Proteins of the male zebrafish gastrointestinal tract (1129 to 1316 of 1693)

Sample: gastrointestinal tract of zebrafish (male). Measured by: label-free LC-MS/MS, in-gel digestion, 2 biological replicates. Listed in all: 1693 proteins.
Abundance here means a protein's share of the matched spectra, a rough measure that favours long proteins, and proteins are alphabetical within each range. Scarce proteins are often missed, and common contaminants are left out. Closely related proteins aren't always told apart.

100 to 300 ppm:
- abcb7 (Iron-sulfur clusters transporter ABCB7, mitochondrial)
- acox3 (Acyl-coenzyme A oxidase)
- actr3 (Actin-related protein 3)
- agxta (Alanine--glyoxylate aminotransferase)
- aldh1l2 (10-formyltetrahydrofolate dehydrogenase)
- aldh4a1 (Delta-1-pyrroline-5-carboxylate dehydrogenase, mitochondrial)
- aldh8a1 (2-aminomuconic semialdehyde dehydrogenase)
- anp32e (Acidic leucine-rich nuclear phosphoprotein 32 family member E)
- ap1m2 (AP-1 complex subunit mu-2)
- apoeb (Apolipoprotein Eb)
- arl8bb (ADP-ribosylation factor-like 8Bb)
- arsa (Arylsulfatase A)
- atp2b1a (Plasma membrane calcium-transporting ATPase 1 isoform X1)
- bin2a (Bridging integrator 2a isoform X1)
- calm1a (Calmodulin)
- capza1b (F-actin-capping protein subunit alpha)
- casp21 (Caspase 21)
- cd36 (Platelet glycoprotein 4)
- cd9r (Tetraspanin)
- cdk11b (cyclin-dependent kinase)
- cfh (Complement factor H)
- cmasa (N-acylneuraminate cytidylyltransferase A)
- coa5 (Cytochrome c oxidase assembly factor 5)
- cox5aa (Cytochrome c oxidase subunit 5A, mitochondrial)
- crot (Peroxisomal carnitine O-octanoyltransferase)
- cul5a (Cullin-5)
- cyb5r1 (NADH-cytochrome b5 reductase)
- cyp20a1 (Cytochrome P450 20A1)
- cyp2aa12 (Cytochrome P450 2AA12)
- cyp2ad2 (Cytochrome P450)
- cyp7b1 (Cytochrome P450 7B1)
- dctn1a (Dynactin subunit 1a isoform X1)
- ddhd2 (Triacylglycerol hydrolase DDHD2)
- ddost (Dolichyl-diphosphooligosaccharide--protein glycosyltransferase 48 kDa subunit)
- ddx6 (Probable ATP-dependent RNA helicase DDX6)
- dhrs11b.1 (Dehydrogenase/reductase SDR family member 11)
- dhrs13a.1 (Uncharacterized protein LOC492491)
- dhrs13l1 (Dehydrogenase/reductase (SDR family) member 13-like 1)
- dhrs7b (Dehydrogenase/reductase SDR family member 7B)
- dnaja2a (DnaJ homolog subfamily A member 2)
- dnase1l4.2 (Deoxyribonuclease)
- eif2s3 (Eukaryotic translation initiation factor 2 subunit 3)
- eif5 (Eukaryotic translation initiation factor 5)
- emilin1b (EMILIN-1b precursor)
- erbb2 (Receptor protein-tyrosine kinase)
- ethe1 (Persulfide dioxygenase ETHE1, mitochondrial)
- etnppl (Ethanolamine-phosphate phospho-lyase)
- exoc5 (Exocyst complex component 5)
- fabp1b.1 (Fatty acid binding protein 1-B.1)
- fbxl8 (F-box/LRR-repeat protein 8)
- fth1b (Ferritin)
- fubp3 (Far upstream element-binding protein 3 isoform X1)
- fuca2 (Alpha-L-fucosidase)
- gbp1 (Guanylate-binding protein 1 isoform X1)
- gfus.1 (GDP-L-fucose synthase)
- glipr2 (GLI pathogenesis-related 2)
- gna11b (Guanine nucleotide-binding protein subunit alpha-11b isoform X1)
- gnb2l1 (Small ribosomal subunit protein RACK1)
- gpaa1 (Glycosylphosphatidylinositol anchor attachment 1 protein)
- grpel1 (GrpE protein homolog)
- gspt1l (G1 to S phase transition 1)
- gss (Glutathione synthetase)
- gyg1a (glycogenin glucosyltransferase)
- h6pd (GDH/6PGL endoplasmic bifunctional protein)
- hexd (beta-N-acetylhexosaminidase)
- hgs (Hepatocyte growth factor-regulated tyrosine kinase substrate)
- hmgb1b (High mobility group box 1b)
- hmgb2b (High mobility group protein B2)
- hmgb3b (High mobility group protein B3b)
- ifi30 (Gamma-interferon-inducible lysosomal thiol reductase)
- ifi44c1 (Interferon induced protein 44c1)
- immt (MICOS complex subunit MIC60)
- ipo4 (Importin-4 isoform X1)
- irgf1 (Immunity-related GTPase family, f1)
- isoc1 (Isochorismatase domain-containing protein 1)
- jagn1b (Protein jagunal homolog 1-B)
- kars1 (Lysine--tRNA ligase isoform X1)
- lama5 (Laminin subunit alpha-5 isoform X1)
- lamc3 (Laminin subunit gamma-3)
- lancl1 (Glutathione S-transferase LANCL1)
- lmnb2 (Lamin-B2)
- LOC110437941 (Uncharacterized protein)
- LOC110439949 (GTPase IMAP family member 8)
- LOC137489056 (trypsin)
- LOC137491174 (Uncharacterized protein isoform X1)
- lsr (Lipolysis-stimulated lipoprotein receptor)
- lum (Lumican)
- magt1 (Dolichyl-diphosphooligosaccharide--protein glycosyltransferase subunit MAGT1)
- mark3b (MAP/microtubule affinity-regulating kinase 3)
- mcm2 (DNA replication licensing factor MCM2)
- me1 (Malic enzyme)
- mlycd (Malonyl-CoA decarboxylase, mitochondrial)
- mrpl21 (Large ribosomal subunit protein bL21m)
- myh9a (Myosin-9a isoform X1)
- myo18aa (Unconventional myosin-XVIIIa isoform X1)
- nbeal2 (Neurobeachin-like protein 2)
- neu3.4 (Uncharacterized protein isoform X1)
- noc2l (NOC2-like nucleolar-associated transcriptional repressor)
- nop58 (Nucleolar protein 58)
- nup107 (Nuclear pore complex protein)
- nup188 (Nucleoporin NUP188)
- ociad2 (OCIA domain-containing 2)
- oxsr1b (Serine/threonine-protein kinase OSR1)
- papss2a (Bifunctional 3'-phosphoadenosine 5'-phosphosulfate synthase 2a)
- parvab (Parvin, alpha b)
- pcbp2 (Pcbp2 protein)
- pcxb (Pyruvate carboxylase)
- pdcd10b (Programmed cell death protein 10-B)
- pdia3 (Protein disulfide-isomerase)
- pelo (Protein pelota homolog)
- pelp1 (Proline-, glutamic acid- and leucine-rich protein 1)
- pex16 (Peroxisomal membrane protein PEX16)
- pfdn5 (Prefoldin subunit 5)
- pgam1a (Phosphoglycerate mutase)
- pgm2 (Phosphoglucomutase-2)
- phb2a (Prohibitin-2a isoform X1)
- plpp3 (Phospholipid phosphatase 3)
- pnpla6 (lysophospholipase)
- postnb (Periostin)
- ppa1b (inorganic diphosphatase)
- ppp1r7 (Protein phosphatase 1 regulatory subunit 7)
- ppp2r5cb (Serine/threonine protein phosphatase 2A regulatory subunit)
- prdx1 (Peroxiredoxin-1 isoform X1)
- prkar2aa (cAMP-dependent protein kinase type II-alpha regulatory subunit)
- prkd2 (Serine/threonine-protein kinase)
- psma6b (Proteasome subunit alpha type)
- psmc1a (26S proteasome regulatory subunit 4)
- psmc4 (26S proteasome regulatory subunit 6B)
- psmd3 (26S proteasome non-ATPase regulatory subunit 3)
- pygmb (Phosphorylase, glycogen, muscle b isoform X1)
- rab14l (Ras-related protein Rab-14)
- rab1ab (RAB1A, member RAS oncogene family)
- rab2a (RAB2A, member RAS oncogene family)
- rdh1 (Retinol dehydrogenase 1)
- rnf213b (E3 ubiquitin-protein ligase rnf213-beta)
- rpia (Ribose-5-phosphate isomerase)
- rpl24 (Large ribosomal subunit protein eL24)
- rpl3 (Large ribosomal subunit protein uL3)
- rps8 (Small ribosomal subunit protein eS8)
- sacm1la (Phosphatidylinositol-3-phosphatase SAC1-A)
- sars1 (Serine--tRNA ligase, cytoplasmic)
- sc:d0175 (Sc:d0175)
- sec14l7 (SEC14-like lipid-binding 7)
- sf3b1 (Splicing factor 3B subunit 1)
- si:ch211-186e20.7 (Thyroxine-binding globulin)
- si:ch211-201h21.5 (Uncharacterized protein isoform X1)
- si:ch211-240l19.6 (Novel protein)
- si:ch211-271e10.2 (Uncharacterized protein LOC101886059)
- si:ch211-271e10.3 (Uncharacterized protein LOC564884)
- si:ch73-91k6.2 (Alpha-1,6-mannosyl-glycoprotein 2-beta-N-acetylglucosaminyltransferase)
- si:dkey-11o18.5 (Apical endosomal glycoprotein isoform X1)
- si:dkey-192p21.6 (Uncharacterized protein isoform X1)
- si:dkey-239i20.4 (Flavin-containing monooxygenase)
- si:dkey-243k1.3 (Endonuclease domain-containing 1 protein-like)
- si:dkey-78l4.10 (trypsin)
- sirt2 (NAD-dependent protein deacetylase sirtuin-2)
- slc29a1b (Solute carrier family 29 member 1b)
- slc35a1 (CMP-sialic acid transporter)
- slc3a1 (Amino acid transporter heavy chain SLC3A1)
- slc43a2b (Solute carrier family 43 member 2b isoform X1)
- smarca5 (SWI/SNF-related matrix-associated actin-dependent regulator of chromatin subfamily A member 5)
- smc1al (Structural maintenance of chromosomes protein)
- smurf2 (E3 ubiquitin-protein ligase SMURF2)
- snap23.1 (Synaptosomal-associated protein)
- snrpd3 (Small nuclear ribonucleoprotein Sm D3)
- sptbn2 (Spectrin beta chain)
- stag1b (Cohesin subunit SA)
- stam2 (Signal transducing adapter molecule 2)
- stt3b (Dolichyl-diphosphooligosaccharide--protein glycosyltransferase subunit STT3B)
- tcf25 (Transcription factor 25)
- timm44 (Mitochondrial import inner membrane translocase subunit TIM44)
- tm4sf5 (Transmembrane 4 L six family member 5)
- tpmt (Probable thiopurine S-methyltransferase)
- tspan13a (Tetraspanin-13a)
- txndc5 (Thioredoxin domain-containing protein 5)
- uba6 (Ubiquitin-like modifier-activating enzyme 6)
- uchl5 (Ubiquitin carboxyl-terminal hydrolase)
- ugt2a4 (UDP-glucuronosyltransferase)
- usp47 (Ubiquitin carboxyl-terminal hydrolase 47)
- utrn (Utrophin isoform X1)
- vac14 (Protein VAC14 homolog)
- vaspb (Vasodilator-stimulated phosphoprotein)
- vrk1 (Serine/threonine-protein kinase VRK1)
- wu:fi37e09 (Uncharacterized protein wu:fi37e09 isoform X1)
- xpot (Exportin-T)
- zgc:110843 (Uncharacterized protein LOC541492)
- zgc:136872 (Uncharacterized protein isoform X1)
- zgc:64106 (Uncharacterized protein LOC393348)